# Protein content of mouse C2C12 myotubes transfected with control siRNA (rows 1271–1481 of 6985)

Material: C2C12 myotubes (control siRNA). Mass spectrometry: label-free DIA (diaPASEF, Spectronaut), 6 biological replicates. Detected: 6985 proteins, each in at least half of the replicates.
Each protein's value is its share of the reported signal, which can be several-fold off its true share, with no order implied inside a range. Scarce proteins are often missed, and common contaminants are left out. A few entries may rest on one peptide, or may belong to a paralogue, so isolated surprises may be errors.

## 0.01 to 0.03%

| symbol | accession | protein name |
| --- | --- | --- |
| Aars2 | Q14CH7 | Alanine--tRNA ligase, mitochondrial |
| Abcd3 | P55096 | ATP-binding cassette sub-family D member 3 |
| Abhd12 | Q99LR1 | Lysophosphatidylserine lipase ABHD12 |
| Acaca | Q5SWU9 | Acetyl-CoA carboxylase 1 |
| Acat2 | Q8CAY6 | Acetyl-CoA acetyltransferase, cytosolic |
| Acp1 | Q9D358 | Low molecular weight phosphotyrosine protein phosphatase |
| Actr2 | P61161 | Actin-related protein 2 |
| Agpat4 | Q8K4X7 | 1-acyl-sn-glycerol-3-phosphate acyltransferase delta |
| Agps | Q8C0I1 | Alkyldihydroxyacetonephosphate synthase, peroxisomal |
| Akr1a1 | Q9JII6 | Aldo-keto reductase family 1 member A1 |
| Aldh3a2 | P47740 | Aldehyde dehydrogenase family 3 member A2 |
| Alox5 | P48999 | Polyunsaturated fatty acid 5-lipoxygenase |
| Angel2 | Q8K1C0 | Protein angel homolog 2 |
| Ankrd2 | Q9WV06 | Ankyrin repeat domain-containing protein 2 |
| Anxa4 | P97429 | Annexin A4 |
| Aprt | P08030 | Adenine phosphoribosyltransferase |
| Arcn1 | Q5XJY5 | Coatomer subunit delta |
| Atl2 | Q6PA06 | Atlastin-2 |
| Atp13a1 | Q9EPE9 | Endoplasmic reticulum transmembrane helix translocase |
| Atp6v1h | Q8BVE3 | V-type proton ATPase subunit H |
| Atxn2l | Q3TGG2 | Ataxin-2-like protein |
| Bcap31 | Q61335 | B-cell receptor-associated protein 31 |
| Bub3 | Q9WVA3 | Mitotic checkpoint protein BUB3 |
| Bud31 | Q6PGH1 | Protein BUD31 homolog |
| Cand1 | Q6ZQ38 | Cullin-associated NEDD8-dissociated protein 1 |
| Cdipt | Q8VDP6 | CDP-diacylglycerol--inositol 3-phosphatidyltransferase |
| Chp1 | P61022 | Calcineurin B homologous protein 1 |
| Ckap5 | A0A0R4J0K2 | Cytoskeleton-associated protein 5 |
| Clta | B1AWE0 | Clathrin light chain |
| Coa3 | Q9D2R6 | Cytochrome c oxidase assembly factor 3 homolog, mitochondrial |
| Cobl | Q5NBX1 | Protein cordon-bleu |
| Coq10a | A0A1W2P7G5 | Coenzyme Q10A |
| Cox8b | P48772 | Cytochrome c oxidase subunit 8B, mitochondrial |
| Cpq | Q9WVJ3 | Carboxypeptidase Q |
| Csnk2b | P67871 | Casein kinase II subunit beta |
| Ddx42 | Q810A7 | ATP-dependent RNA helicase DDX42 |
| Degs1 | O09005 | Sphingolipid delta(4)-desaturase DES1 |
| Dnaja3 | Q99M87 | DnaJ homolog subfamily A member 3, mitochondrial |
| Dnase2 | P56542 | Deoxyribonuclease-2-alpha |
| Dpy30 | Q99LT0 | Protein dpy-30 homolog |
| Drg1 | P32233 | Developmentally-regulated GTP-binding protein 1 |
| Dstn | Q9R0P5 | Destrin |
| Ech1 | O35459 | Delta(3,5)-Delta(2,4)-dienoyl-CoA isomerase, mitochondrial |
| Eef1e1 | Q9D1M4 | Eukaryotic translation elongation factor 1 epsilon-1 |
| Eif2a | Q8BJW6 | Eukaryotic translation initiation factor 2A |
| Eif4b | Q8BGD9 | Eukaryotic translation initiation factor 4B |
| Eif5 | P59325 | Eukaryotic translation initiation factor 5 |
| Eif5b | Q05D44 | Eukaryotic translation initiation factor 5B |
| Emc4 | Q9CZX9 | ER membrane protein complex subunit 4 |
| Eppk1 | Q8R0W0 | Epiplakin |
| Ewsr1 | Q61545 | RNA-binding protein EWS |
| Fam162a | Q9D6U8 | Protein FAM162A |
| Fkbp8 | O35465 | Peptidyl-prolyl cis-trans isomerase FKBP8 |
| Fmo1 | P50285 | Flavin-containing monooxygenase 1 |
| Fnbp4 | Q6ZQ03 | Formin-binding protein 4 |
| Fxn | O35943 | Frataxin, mitochondrial |
| Fyttd1 | Q91Z49 | UAP56-interacting factor |
| Galk1 | Q9R0N0 | Galactokinase |
| Gamt | O35969 | Guanidinoacetate N-methyltransferase |
| Gcdh | Q60759 | Glutaryl-CoA dehydrogenase, mitochondrial |
| Glod4 | Q9CPV4 | Glyoxalase domain-containing protein 4 |
| Gnao1 | P18872 | Guanine nucleotide-binding protein G(o) subunit alpha |
| Golga5 | Q9QYE6 | Golgin subfamily A member 5 |
| Golgb1 | E9PVZ8 | Golgi autoantigen, golgin subfamily b, macrogolgin 1 |
| Gps2 | Q921N8 | G protein pathway suppressor 2 |
| Grhpr | Q91Z53 | Glyoxylate reductase/hydroxypyruvate reductase |
| Gsr | P47791 | Glutathione reductase, mitochondrial |
| Gstm2 | P15626 | Glutathione S-transferase Mu 2 |
| H13 | A3KGR9 | Histocompatibility 13 |
| H3-5/H3-3a | P02301 | Histone H3.3C |
| Hars2 | Q99KK9 | Histidine--tRNA ligase, mitochondrial |
| Heatr3 | Q8BQM4 | HEAT repeat-containing protein 3 |
| Hip1 | Q8VD75 | Huntingtin-interacting protein 1 |
| Hnrnpr | Q8VHM5 | Heterogeneous nuclear ribonucleoprotein R |
| Hpcal1 | P62748 | Hippocalcin-like protein 1 |
| Hspb2 | Q99PR8 | Heat shock protein beta-2 |
| Idi1 | P58044 | Isopentenyl-diphosphate Delta-isomerase 1 |
| Ifitm2 | Q99J93 | Interferon-induced transmembrane protein 2 |
| Ilk | O55222 | Scaffold protein ILK |
| Inf2 | Q0GNC1 | Inverted formin-2 |
| Itga5 | P11688 | Integrin alpha-5 |
| Kank2 | Q8BX02 | KN motif and ankyrin repeat domain-containing protein 2 |
| Kct2 | Q8K201 | Keratinocyte-associated transmembrane protein 2 |
| Lasp1 | Q61792 | LIM and SH3 domain protein 1 |
| Lman2l | P59481 | VIP36-like protein |
| Lrrfip1 | A0A087WPK3 | Leucine-rich repeat flightless-interacting protein 1 |
| Lsm12 | Q9D0R8 | Protein LSM12 |
| Luc7l2 | Q7TNC4 | Putative RNA-binding protein Luc7-like 2 |
| Map1s | Q8C052 | Microtubule-associated protein 1S |
| Mars1 | Q68FL6 | Methionine--tRNA ligase, cytoplasmic |
| Mavs | Q8VCF0 | Mitochondrial antiviral-signaling protein |
| Mcat | Q8R3F5 | Malonyl-CoA-acyl carrier protein transacylase, mitochondrial |
| Mia3 | Q8BI84 | Transport and Golgi organization protein 1 homolog |
| Micall1 | Q8BGT6 | MICAL-like protein 1 |
| Micu2 | Q8CD10 | Calcium uptake protein 2, mitochondrial |
| Mmgt1 | Q8K273 | ER membrane protein complex subunit 5 |
| Mmp14 | P53690 | Matrix metalloproteinase-14 |
| Mocs3 | A2BDX3 | Adenylyltransferase and sulfurtransferase MOCS3 |
| Mpc1 | P63030 | Mitochondrial pyruvate carrier 1 |
| Mrpl28 | Q9D1B9 | Large ribosomal subunit protein bL28m |
| Mrpl46 | Q9EQI8 | Large ribosomal subunit protein mL46 |
| Mrpl50 | Q8VDT9 | Large ribosomal subunit protein mL50 |
| Mrpl53 | Q9D1H8 | Large ribosomal subunit protein mL53 |
| Mrpl9 | Q99N94 | Large ribosomal subunit protein bL9m |
| Mrps9 | Q9D7N3 | Small ribosomal subunit protein uS9m |
| Msln | Q61468 | Mesothelin |
| Mt-Cyb | P00158 | Cytochrome b |
| Mta2 | Q9R190 | Metastasis-associated protein MTA2 |
| Mtch1 | Q791T5 | Mitochondrial carrier homolog 1 |
| Mybpc1 | Q6P6L5 | Myosin-binding protein C, slow-type |
| Myg1 | Q9JK81 | MYG1 exonuclease |
| Naga | Q9QWR8 | Alpha-N-acetylgalactosaminidase |
| Naglu | O88325 | Alpha-N-acetylglucosaminidase |
| Nars1 | Q8BP47 | Asparagine--tRNA ligase, cytoplasmic |
| Ndufv3 | Q8BK30 | NADH dehydrogenase [ubiquinone] flavoprotein 3, mitochondrial |
| Nedd8 | P29595 | Ubiquitin-like protein NEDD8 |
| Nono | Q99K48 | Non-POU domain-containing octamer-binding protein |
| Npepps | Q11011 | Puromycin-sensitive aminopeptidase |
| Nsf | P46460 | Vesicle-fusing ATPase |
| Nsfl1c | Q9CZ44 | NSFL1 cofactor p47 |
| Nsun2 | Q1HFZ0 | RNA cytosine C(5)-methyltransferase NSUN2 |
| Nt5dc2 | A0A2I3BR81 | 5'-nucleotidase domain-containing 2 |
| Nt5dc3 | Q3UHB1 | 5'-nucleotidase domain-containing protein 3 |
| Nucb2 | P81117 | Nucleobindin-2 |
| Ogn | Q62000 | Mimecan |
| Opa1 | P58281 | Dynamin-like GTPase OPA1, mitochondrial |
| Opa3 | Q505D7 | Optic atrophy 3 protein homolog |
| P4ha2 | Q5SX75 | Prolyl 4-hydroxylase subunit alpha-2 |
| Pabpn1 | Q8CCS6 | Polyadenylate-binding protein 2 |
| Paics | Q9DCL9 | Bifunctional phosphoribosylaminoimidazole carboxylase/phosphoribosylaminoimidazole succinocarboxamide synthetase |
| Parp3 | Q3ULW8 | Protein mono-ADP-ribosyltransferase PARP3 |
| Pdp1 | Q3UV70 | [Pyruvate dehydrogenase [acetyl-transferring]]-phosphatase 1, mitochondrial |
| Pelp1 | Q9DBD5 | Proline-, glutamic acid- and leucine-rich protein 1 |
| Pgls | Q9CQ60 | 6-phosphogluconolactonase |
| Pi4k2a | Q2TBE6 | Phosphatidylinositol 4-kinase type 2-alpha |
| Plscr3 | Q9JIZ9 | Phospholipid scramblase 3 |
| Ppp1cb | P62141 | Serine/threonine-protein phosphatase PP1-beta catalytic subunit |
| Ppp3cb | P48453 | Serine/threonine-protein phosphatase 2B catalytic subunit beta isoform |
| Ppt1 | O88531 | Palmitoyl-protein thioesterase 1 |
| Prkaa1 | Q5EG47 | 5'-AMP-activated protein kinase catalytic subunit alpha-1 |
| Prkacb | P68181 | cAMP-dependent protein kinase catalytic subunit beta |
| Prpf4 | Q9DAW6 | U4/U6 small nuclear ribonucleoprotein Prp4 |
| Psmd12 | Q9D8W5 | 26S proteasome non-ATPase regulatory subunit 12 |
| Psme3 | P61290 | Proteasome activator complex subunit 3 |
| Pspc1 | Q8R326 | Paraspeckle component 1 |
| Ptbp2 | Q91Z31 | Polypyrimidine tract-binding protein 2 |
| Rab22a | P35285 | Ras-related protein Rab-22A |
| Rab5b | P61021 | Ras-related protein Rab-5B |
| Rangap1 | P46061 | Ran GTPase-activating protein 1 |
| Rbbp4 | Q60972 | Histone-binding protein RBBP4 |
| Rbm25 | B2RY56 | RNA-binding protein 25 |
| Rbm38 | Q62176 | RNA-binding protein 38 |
| Rpl34 | Q9D1R9 | Large ribosomal subunit protein eL34 |
| Rpl36a | P83882 | Large ribosomal subunit protein eL42 |
| Scaf8 | Q6DID3 | SR-related and CTD-associated factor 8 |
| Scamp3 | O35609 | Secretory carrier-associated membrane protein 3 |
| Scfd1 | Q8BRF7 | Sec1 family domain-containing protein 1 |
| Sdf2 | Q9DCT5 | Stromal cell-derived factor 2 |
| Sec22b | O08547 | Vesicle-trafficking protein SEC22b |
| Sec23b | Q9D662 | Protein transport protein Sec23B |
| Sec31a | Q3UPL0 | Protein transport protein Sec31A |
| Sec62 | Q8BU14 | Translocation protein SEC62 |
| Selenof | Q9ERR7 | Selenoprotein F |
| Septin11 | Q8C1B7 | Septin-11 |
| Sf3a3 | Q9D554 | Splicing factor 3A subunit 3 |
| Sf3b5 | Q923D4 | Splicing factor 3B subunit 5 |
| Sgcg | P82348 | Gamma-sarcoglycan |
| Slc27a4 | Q91VE0 | Long-chain fatty acid transport protein 4 |
| Smarca5 | Q91ZW3 | SWI/SNF-related matrix-associated actin-dependent regulator of chromatin subfamily A member 5 |
| Smim11 | Q99J19 | Small integral membrane protein 11 |
| Snap23 | Q9D3L3 | Synaptosomal-associated protein |
| Snrnp40 | Q6PE01 | U5 small nuclear ribonucleoprotein 40 kDa protein |
| Snrnp70 | Q62376 | U1 small nuclear ribonucleoprotein 70 kDa |
| Snta1 | Q61234 | Alpha-1-syntrophin |
| Snx1 | Q6NZD2 | Sorting nexin 1 |
| Spcs1 | A0A2I3BRW0 | Signal peptidase complex subunit 1 |
| Spcs3 | Q6ZWQ7 | Signal peptidase complex subunit 3 |
| Sqor | Q9R112 | Sulfide:quinone oxidoreductase, mitochondrial |
| Srpra | Q9DBG7 | Signal recognition particle receptor subunit alpha |
| Stbd1 | Q8C7E7 | Starch-binding domain-containing protein 1 |
| Stx12 | Q9ER00 | Syntaxin-12 |
| Stx8 | O88983 | Syntaxin-8 |
| Sun2 | Q8BJS4 | SUN domain-containing protein 2 |
| Synj2bp | Q9D6K5 | Synaptojanin-2-binding protein |
| Tcerg1 | Q8CGF7 | Transcription elongation regulator 1 |
| Tcof1 | O08784 | Treacle protein |
| Tm9sf4 | Q8BH24 | Transmembrane 9 superfamily member 4 |
| Tmed2 | Q8BPI2 | Transmembrane emp24 domain-containing protein 2 |
| Tmem109 | Q3UBX0 | Voltage-gated monoatomic cation channel TMEM109 |
| Tmem161a | Q8VCA6 | Transmembrane protein 161A |
| Tmsb10 | Q6ZWY8 | Thymosin beta-10 |
| Tomm20 | Q9DCC8 | Mitochondrial import receptor subunit TOM20 homolog |
| Tomm40 | Q9QYA2 | Mitochondrial import receptor subunit TOM40 homolog |
| Tomm5 | B1AXP6 | Mitochondrial import receptor subunit TOM5 homolog |
| Tomm7 | Q9D173 | Mitochondrial import receptor subunit TOM7 homolog |
| Trabd | Q99JY4 | TraB domain-containing protein |
| Tspo | P50637 | Translocator protein |
| Tuba1c | P68373 | Tubulin alpha-1C chain |
| Txnl1 | Q8CDN6 | Thioredoxin-like protein 1 |
| Ube2l3 | P68037 | Ubiquitin-conjugating enzyme E2 L3 |
| Ube2m | P61082 | NEDD8-conjugating enzyme Ubc12 |
| Ubxn4 | A0A0R4J078 | UBX domain-containing protein 4 |
| Ufc1 | Q9CR09 | Ubiquitin-fold modifier-conjugating enzyme 1 |
| Ufsp2 | Q99K23 | Ufm1-specific protease 2 |
| Unc45b | Q8CGY6 | Protein unc-45 homolog B |
| Uqcc2 | Q9CQY6 | Ubiquinol-cytochrome c reductase complex assembly factor 2 |
| Vps13d | B1ART1 | Vacuolar protein sorting 13D |
| Vps26a | P40336 | Vacuolar protein sorting-associated protein 26A |
| Vps35 | Q9EQH3 | Vacuolar protein sorting-associated protein 35 |
| Wdr18 | Q4VBE8 | WD repeat-containing protein 18 |
| Zmpste24 | Q80W54 | CAAX prenyl protease 1 homolog |